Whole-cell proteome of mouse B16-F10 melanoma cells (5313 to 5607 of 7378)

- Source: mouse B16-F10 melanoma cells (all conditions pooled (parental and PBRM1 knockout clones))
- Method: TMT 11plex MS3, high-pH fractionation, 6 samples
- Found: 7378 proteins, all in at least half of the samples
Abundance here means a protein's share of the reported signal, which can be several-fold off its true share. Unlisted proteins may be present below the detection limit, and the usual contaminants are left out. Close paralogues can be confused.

symbol,description,abundance (ppm),found_in
Pde11a,"Dual 3',5'-cyclic-AMP and -GMP phosphodiesterase 11A",24,6/6
P2rx7,P2X purinoceptor 7,24,6/6
App,Amyloid-beta precursor protein,24,6/6
Hps6,BLOC-2 complex member HPS6,24,6/6
Dym,Dymeclin,24,6/6
Sphk1,Sphingosine kinase 1,24,6/6
Evl,Ena/VASP-like protein,24,6/6
Cfap300,Cilia- and flagella-associated protein 300,24,6/6
Fkbp2,Peptidyl-prolyl cis-trans isomerase FKBP2,24,6/6
Crebbp,Histone lysine acetyltransferase CREBBP,24,6/6
Pax3,Paired box protein Pax-3,24,6/6
Itgb5,Integrin beta-5,24,6/6
Bmp2k,BMP-2-inducible protein kinase,24,6/6
Mtmr1,Phosphatidylinositol-3-phosphate phosphatase MTMR1,24,6/6
Parl,"Presenilin-associated rhomboid-like protein, mitochondrial",24,6/6
Thap12,52 kDa repressor of the inhibitor of the protein kinase,24,6/6
Irs1,Insulin receptor substrate 1,24,6/6
Arhgef19,Rho guanine nucleotide exchange factor 19,24,6/6
Nedd8,Ubiquitin-like protein NEDD8,24,6/6
Nfix,Nuclear factor 1 X-type,24,6/6
Rreb1,Ras-responsive element-binding protein 1,24,6/6
Cyp39a1,24-hydroxycholesterol 7-alpha-hydroxylase,24,6/6
Slc26a2,Sulfate transporter,24,6/6
Adam12,Disintegrin and metalloproteinase domain-containing protein 12,24,6/6
Polr2k,"DNA-directed RNA polymerases I, II, and III subunit RPABC4",24,6/6
Med7,Mediator of RNA polymerase II transcription subunit 7,24,6/6
Sdf4,45 kDa calcium-binding protein,24,6/6
Cnot8,CCR4-NOT transcription complex subunit 8,24,6/6
Smad5,Mothers against decapentaplegic homolog 5,24,6/6
Dpy30,Protein dpy-30 homolog,24,6/6
Trim35,E3 ubiquitin-protein ligase TRIM35,24,6/6
Meaf6,Chromatin modification-related protein MEAF6,24,6/6
Rwdd4,RWD domain-containing protein 4,24,6/6
Borcs7,BLOC-1-related complex subunit 7,24,6/6
Fbh1,F-box DNA helicase 1,24,6/6
Abcg2,Broad substrate specificity ATP-binding cassette transporter ABCG2,24,6/6
Tmem161b,Transmembrane protein 161B,24,6/6
Arrb1,Beta-arrestin-1,24,6/6
Slc11a2,Natural resistance-associated macrophage protein 2,24,6/6
Degs1,Sphingolipid delta(4)-desaturase DES1,24,6/6
Snip1,Smad nuclear-interacting protein 1,24,6/6
Q3TTL0,Uncharacterized protein C3orf38 homolog,24,6/6
Bcl2l1,Bcl-2-like protein 1,24,6/6
Ddr2,Discoidin domain-containing receptor 2,24,6/6
Rbfa,"Putative ribosome-binding factor A, mitochondrial",24,6/6
Plcd1,"1-phosphatidylinositol 4,5-bisphosphate phosphodiesterase delta-1",24,6/6
Naa30,N-alpha-acetyltransferase 30,24,6/6
Plekha1,Pleckstrin homology domain-containing family A member 1,24,6/6
Ddrgk1,DDRGK domain-containing protein 1,24,6/6
Chchd2,Coiled-coil-helix-coiled-coil-helix domain-containing protein 2,24,6/6
Phc3,Polyhomeotic-like protein 3,24,6/6
Mcts2,Malignant T-cell-amplified sequence 2,24,6/6
Rttn,Rotatin,24,6/6
Kmt2b,Histone-lysine N-methyltransferase 2B,24,6/6
Dguok,"Deoxyguanosine kinase, mitochondrial",24,6/6
Mgat1,"Alpha-1,3-mannosyl-glycoprotein 2-beta-N-acetylglucosaminyltransferase",24,6/6
Amdhd2,N-acetylglucosamine-6-phosphate deacetylase,24,6/6
Mindy4,Probable ubiquitin carboxyl-terminal hydrolase MINDY-4,24,6/6
Trpc4ap,Short transient receptor potential channel 4-associated protein,24,6/6
Bach1,Transcription regulator protein BACH1,24,6/6
Edrf1,Erythroid differentiation-related factor 1,24,6/6
Firrm,FIGNL1-interacting regulator of recombination and mitosis,23,6/6
Mrps18b,Small ribosomal subunit protein mS40,23,6/6
Stk24,Serine/threonine-protein kinase 24,23,6/6
Smurf2,E3 ubiquitin-protein ligase SMURF2,23,6/6
Znf629,Zinc finger protein 629,23,6/6
Trnau1ap,tRNA selenocysteine 1-associated protein 1,23,6/6
Rxra,Retinoic acid receptor RXR-alpha,23,6/6
Wdr20,WD repeat-containing protein 20,23,6/6
Triap1,TP53-regulated inhibitor of apoptosis 1,23,6/6
Samd4a,Protein Smaug homolog 1,23,6/6
Polg,DNA polymerase subunit gamma-1,23,6/6
Timm17b,Mitochondrial import inner membrane translocase subunit Tim17-B,23,6/6
Iba57,"Iron-sulfur cluster assembly factor IBA57, mitochondrial",23,6/6
Tmed1,Transmembrane emp24 domain-containing protein 1,23,6/6
Rabif,Guanine nucleotide exchange factor MSS4,23,6/6
Rspry1,RING finger and SPRY domain-containing protein 1,23,6/6
Ift70a1,Intraflagellar transport protein 70A1,23,6/6
Cdkn2d,Cyclin-dependent kinase 4 inhibitor D,23,6/6
Q8R3Y5,Uncharacterized protein C19orf47 homolog,23,6/6
Slc4a8,Electroneutral sodium bicarbonate exchanger 1,23,6/6
Fth1,Ferritin heavy chain,23,6/6
Etv6,Transcription factor ETV6,23,6/6
Papss2,Bifunctional 3'-phosphoadenosine 5'-phosphosulfate synthase 2,23,6/6
Dync2i1,Cytoplasmic dynein 2 intermediate chain 1,23,6/6
Zfhx3,Zinc finger homeobox protein 3,23,6/6
Pias2,E3 SUMO-protein ligase PIAS2,23,6/6
Rassf1,Ras association domain-containing protein 1,23,6/6
Tcp11l1,T-complex protein 11-like protein 1,23,6/6
Aebp1,Adipocyte enhancer-binding protein 1,23,6/6
Per1,Period circadian protein homolog 1,23,6/6
Bicra,BRD4-interacting chromatin-remodeling complex-associated protein,23,6/6
Eppk1,Epiplakin,23,6/6
Cdt1,DNA replication factor Cdt1,23,6/6
Dnah8,Dynein axonemal heavy chain 8,23,6/6
Zdhhc3,Palmitoyltransferase ZDHHC3,23,6/6
Ypel5,Protein yippee-like 5,23,6/6
Plekhg3,Pleckstrin homology domain-containing family G member 3,23,6/6
Q8C5K5,Uncharacterized protein CXorf38 homolog,23,6/6
Zmym3,Zinc finger MYM-type protein 3,23,6/6
Rimoc1,RAB7A-interacting MON1-CCZ1 complex subunit 1,23,6/6
Pnpla8,Calcium-independent phospholipase A2-gamma,23,6/6
Plekha3,Pleckstrin homology domain-containing family A member 3,23,6/6
Serf2,Small EDRK-rich factor 2,23,6/6
Tmem41b,Transmembrane protein 41B,23,6/6
Evc,EvC complex member EVC,23,6/6
Erf,ETS domain-containing transcription factor ERF,23,6/6
Tbpl1,TATA box-binding protein-like 1,23,6/6
Coa8,Cytochrome c oxidase assembly factor 8,23,6/6
Alkbh1,Nucleic acid dioxygenase ALKBH1,23,6/6
Dock3,Dedicator of cytokinesis protein 3,23,6/6
Zbtb7a,Zinc finger and BTB domain-containing protein 7A,23,6/6
Cwc25,Pre-mRNA-splicing factor CWC25 homolog,23,6/6
Inpp5k,Inositol polyphosphate 5-phosphatase K,23,6/6
Tcf3,Transcription factor E2-alpha,22,6/6
Hlcs,Biotin--protein ligase,22,6/6
Arhgap42,Rho GTPase-activating protein 42,22,6/6
Adat1,tRNA-specific adenosine deaminase 1,22,6/6
Arb2a,Cotranscriptional regulator ARB2A,22,6/6
Fiz1,Flt3-interacting zinc finger protein 1,22,6/6
Esco2,N-acetyltransferase ESCO2,22,6/6
Plekha8,Pleckstrin homology domain-containing family A member 8,22,6/6
Cenpq,Centromere protein Q,22,6/6
Gpm6a,Neuronal membrane glycoprotein M6-a,22,4/6
Nxt1,NTF2-related export protein 1,22,6/6
Cenpv,Centromere protein V,22,6/6
Cenps,Centromere protein S,22,6/6
Brcc3dc,Lys-63-specific deubiquitinase BRCC36-like,22,6/6
Cdk10,Cyclin-dependent kinase 10,22,6/6
Xpc,DNA repair protein complementing XP-C cells homolog,22,6/6
Neurl4,Neuralized-like protein 4,22,6/6
Tomm20,Mitochondrial import receptor subunit TOM20 homolog,22,6/6
Dtnb,Dystrobrevin beta,22,6/6
Taf9,Transcription initiation factor TFIID subunit 9,22,6/6
Sestd1,SEC14 domain and spectrin repeat-containing protein 1,22,6/6
Dysf,Dysferlin,22,6/6
Agrn,Agrin,22,6/6
Tmbim1,Protein lifeguard 3,22,6/6
Smim20,Small integral membrane protein 20,22,6/6
Cdyl,Chromodomain Y-like protein,22,6/6
Osgepl1,"tRNA N6-adenosine threonylcarbamoyltransferase, mitochondrial",22,6/6
Fbxo6,F-box only protein 6,22,6/6
Rab43,Ras-related protein Rab-43,22,6/6
Trub2,"Pseudouridylate synthase TRUB2, mitochondrial",22,6/6
Fem1al,Protein fem-1 homolog A-like,22,6/6
Hspb6,Heat shock protein beta-6,22,6/6
Txndc15,Thioredoxin domain-containing protein 15,22,6/6
Ube2b,Ubiquitin-conjugating enzyme E2 B,22,6/6
Klhl7,Kelch-like protein 7,22,6/6
Slc2a5,"Solute carrier family 2, facilitated glucose transporter member 5",22,6/6
Sanbr,SANT and BTB domain regulator of class switch recombination,22,6/6
Cbr4,3-oxoacyl-[acyl-carrier-protein] reductase,22,6/6
Pdk1,"[Pyruvate dehydrogenase (acetyl-transferring)] kinase isozyme 1, mitochondrial",22,6/6
Ctif,CBP80/20-dependent translation initiation factor,22,6/6
Sobp,Sine oculis-binding protein homolog,22,6/6
Nemp1,Nuclear envelope integral membrane protein 1,22,6/6
Gon4l,GON-4-like protein,22,6/6
Nbea,Neurobeachin,22,6/6
Pyroxd1,Pyridine nucleotide-disulfide oxidoreductase domain-containing protein 1,22,6/6
Angptl2,Angiopoietin-related protein 2,22,6/6
Bbx,HMG box transcription factor BBX,22,6/6
Txndc9,Thioredoxin domain-containing protein 9,22,6/6
Q8K039,Uncharacterized protein KIAA1143 homolog,22,6/6
Mon1b,Vacuolar fusion protein MON1 homolog B,22,6/6
Tmem129,E3 ubiquitin-protein ligase TM129,22,6/6
Nectin3,Nectin-3,22,6/6
Cdipt,CDP-diacylglycerol--inositol 3-phosphatidyltransferase,22,6/6
Fanca,Fanconi anemia group A protein homolog,22,6/6
Atpsckmt,ATP synthase subunit C lysine N-methyltransferase,22,6/6
Gnptab,N-acetylglucosamine-1-phosphotransferase subunits alpha/beta,22,6/6
Insr,Insulin receptor,22,6/6
Steap2,Metalloreductase STEAP2,22,6/6
Mef2c,Myocyte-specific enhancer factor 2C,22,6/6
Scrn3,Secernin-3,22,6/6
Arhgap39,Rho GTPase-activating protein 39,22,6/6
Hmg20a,High mobility group protein 20A,22,6/6
Yipf5,Protein YIPF5,22,6/6
Nkap,NF-kappa-B-activating protein,22,6/6
Cib1,Calcium and integrin-binding protein 1,21,6/6
Fgfr1op2,FGFR1 oncogene partner 2 homolog,21,6/6
Tmem131,Transmembrane protein 131,21,6/6
Smim12,Small integral membrane protein 12,21,6/6
Rpap2,Putative RNA polymerase II subunit B1 CTD phosphatase Rpap2,21,6/6
Repin1,DNA-binding protein REPIN1,21,6/6
Dhtkd1,2-oxoadipate dehydrogenase complex component E1,21,6/6
Sdhaf3,"Succinate dehydrogenase assembly factor 3, mitochondrial",21,6/6
Eapp,E2F-associated phosphoprotein,21,6/6
Txnrd3,Thioredoxin reductase 3,21,6/6
Taf1b,TATA box-binding protein-associated factor RNA polymerase I subunit B,21,6/6
Ak6,Adenylate kinase isoenzyme 6,21,6/6
Akirin2,Akirin-2,21,6/6
Farp2,"FERM, ARHGEF and pleckstrin domain-containing protein 2",21,6/6
Ggact,Gamma-glutamylaminecyclotransferase,21,6/6
Wdr37,WD repeat-containing protein 37,21,6/6
Prdx4,Peroxiredoxin-4,21,6/6
Daxx,Death domain-associated protein 6,21,6/6
Bet1,BET1 homolog,21,6/6
Inip,SOSS complex subunit C,21,6/6
Zfx,Zinc finger X-chromosomal protein,21,6/6
Oplah,5-oxoprolinase,21,6/6
Tubb2a,Tubulin beta-2A chain,21,6/6
Akr1b7,Aldo-keto reductase family 1 member B7,21,6/6
Sh3d19,SH3 domain-containing protein 19,21,6/6
Sowahc,Ankyrin repeat domain-containing protein SOWAHC,21,6/6
P33monox,Putative monooxygenase p33MONOX,21,6/6
Mlph,Melanophilin,21,6/6
Mpp2,MAGUK p55 subfamily member 2,21,6/6
Fdft1,Squalene synthase,21,6/6
Gm2a,Ganglioside GM2 activator,21,6/6
Lmbrd1,Lysosomal cobalamin transport escort protein LMBD1,21,6/6
Unc119b,Protein unc-119 homolog B,21,6/6
Gigyf1,GRB10-interacting GYF protein 1,21,6/6
Sumf1,Formylglycine-generating enzyme,21,6/6
Nf2,Merlin,21,6/6
Cyria,CYFIP-related Rac1 interactor A,21,6/6
Cry1,Cryptochrome-1,21,6/6
Odr4,Protein odr-4 homolog,21,6/6
Q8R092,Protein C1orf43 homolog,21,6/6
Pole3,DNA polymerase epsilon subunit 3,21,6/6
Rnf31,E3 ubiquitin-protein ligase RNF31,21,6/6
Miga2,Mitoguardin 2,21,6/6
Scamp2,Secretory carrier-associated membrane protein 2,21,6/6
Ttpal,Alpha-tocopherol transfer protein-like,21,6/6
Ppp1r12b,Protein phosphatase 1 regulatory subunit 12B,21,6/6
Nmnat1,Nicotinamide/nicotinic acid mononucleotide adenylyltransferase 1,21,6/6
Bid,BH3-interacting domain death agonist,21,6/6
Sap30l,Histone deacetylase complex subunit SAP30L,21,6/6
Frmd6,FERM domain-containing protein 6,21,6/6
Extl3,Exostosin-like 3,21,6/6
Cacul1,CDK2-associated and cullin domain-containing protein 1,21,6/6
Rnf220,E3 ubiquitin-protein ligase Rnf220,21,6/6
Ccdc77,Coiled-coil domain-containing protein 77,21,6/6
Csnk1d,Casein kinase I isoform delta,21,6/6
Efcab14,EF-hand calcium-binding domain-containing protein 14,21,6/6
Slc20a1,Sodium-dependent phosphate transporter 1,21,6/6
Skap2,Src kinase-associated phosphoprotein 2,21,6/6
Alms1,Centrosome-associated protein ALMS1,21,6/6
Npepl1,Probable aminopeptidase NPEPL1,21,6/6
Nab1,NGFI-A-binding protein 1,20,6/6
Vamp5,Vesicle-associated membrane protein 5,20,6/6
Map1lc3b,Microtubule-associated protein 1 light chain 3 beta,20,6/6
Sf3b4,Splicing factor 3B subunit 4,20,6/6
Gabarapl1,Gamma-aminobutyric acid receptor-associated protein-like 1,20,6/6
Pkp4,Plakophilin-4,20,6/6
Dlc1,Rho GTPase-activating protein 7,20,6/6
Zbtb1,Zinc finger and BTB domain-containing protein 1,20,6/6
Ctdsp1,Carboxy-terminal domain RNA polymerase II polypeptide A small phosphatase 1,20,6/6
Pla2g6,85/88 kDa calcium-independent phospholipase A2,20,6/6
Hsd17b7,3-keto-steroid reductase/17-beta-hydroxysteroid dehydrogenase 7,20,6/6
Ift25,Intraflagellar transport protein 25 homolog,20,6/6
Ssh2,Protein phosphatase Slingshot homolog 2,20,6/6
Gpam,"Glycerol-3-phosphate acyltransferase 1, mitochondrial",20,6/6
Ccdc61,Centrosomal protein CCDC61,20,6/6
Vgll4,Transcription cofactor vestigial-like protein 4,20,6/6
Dip2a,Disco-interacting protein 2 homolog A,20,6/6
Abl1,Tyrosine-protein kinase ABL1,20,6/6
Usp38,Ubiquitin carboxyl-terminal hydrolase 38,20,6/6
Trim11,E3 ubiquitin-protein ligase TRIM11,20,6/6
Glo1,Lactoylglutathione lyase,20,6/6
Acvr1,Activin receptor type-1,20,6/6
Kdsr,3-ketodihydrosphingosine reductase,20,6/6
Scarf2,Scavenger receptor class F member 2,20,6/6
Ugcg,Ceramide glucosyltransferase,20,6/6
Tmc8,Transmembrane channel-like protein 8,20,6/6
Osbpl3,Oxysterol-binding protein-related protein 3,20,6/6
Ndufb8,"NADH dehydrogenase [ubiquinone] 1 beta subcomplex subunit 8, mitochondrial",20,6/6
Hsd17b11,Estradiol 17-beta-dehydrogenase 11,20,6/6
Mif4gd,MIF4G domain-containing protein,20,6/6
Bsdc1,BSD domain-containing protein 1,20,6/6
Q922M7,Ashwin,20,6/6
Ccdc59,Thyroid transcription factor 1-associated protein 26,20,6/6
Vkorc1l1,Vitamin K epoxide reductase complex subunit 1-like protein 1,20,6/6
Brwd1,Bromodomain and WD repeat-containing protein 1,20,6/6
Aox1,Aldehyde oxidase 1,20,6/6
Mmab,Corrinoid adenosyltransferase MMAB,20,6/6
Ncoa3,Nuclear receptor coactivator 3,20,6/6
Cep44,Centrosomal protein of 44 kDa,20,6/6
Fuca1,Tissue alpha-L-fucosidase,20,6/6
Uqcc3,Ubiquinol-cytochrome-c reductase complex assembly factor 3,20,6/6
Pawr,PRKC apoptosis WT1 regulator protein,20,6/6
Acox3,Peroxisomal acyl-coenzyme A oxidase 3,20,6/6
Ap5m1,AP-5 complex subunit mu-1,20,6/6
Dennd5b,DENN domain-containing protein 5B,20,6/6
Ctnna2,Catenin alpha-2,20,6/6
Ngdn,Neuroguidin,20,6/6
Msrb2,"Methionine-R-sulfoxide reductase B2, mitochondrial",20,6/6
Pomt2,Protein O-mannosyl-transferase 2,20,6/6
Axl,Tyrosine-protein kinase receptor UFO,20,6/6
Prelid1,"PRELI domain-containing protein 1, mitochondrial",20,6/6
Znf592,Zinc finger protein 592,20,6/6
Mtfr1l,Mitochondrial fission regulator 1-like,20,6/6
Ndel1,Nuclear distribution protein nudE-like 1,20,6/6
Hsd17b8,(3R)-3-hydroxyacyl-CoA dehydrogenase,20,6/6
Txnl4b,Thioredoxin-like protein 4B,20,6/6
Brwd3,Bromodomain and WD repeat-containing protein 3,20,6/6